# Uncharacterized protein R166.3 (R166.3), Caenorhabditis elegans

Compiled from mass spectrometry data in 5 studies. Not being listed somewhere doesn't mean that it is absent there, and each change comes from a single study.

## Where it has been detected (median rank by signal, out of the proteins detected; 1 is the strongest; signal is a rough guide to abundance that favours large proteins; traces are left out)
L4 larva  no. 3700 of 6000 (1 study)

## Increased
day 6 vs day 0, wild type [insoluble protein aggregates from Caenorhabditis elegans]: 1.8-fold (n=3)
ufd-3 mutant vs wild type [whole Caenorhabditis elegans worms]: 1.7-fold (n=3)
adult day 12 vs adult day 2, both control RNAi [whole adult Caenorhabditis elegans worms fed E. coli HT115]: 1.9-fold (n=5)

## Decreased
L3 larvae (exiting dauer) vs dauer larvae [whole daf-2(e1370) mutant Caenorhabditis elegans larvae]: 19-fold (n=3)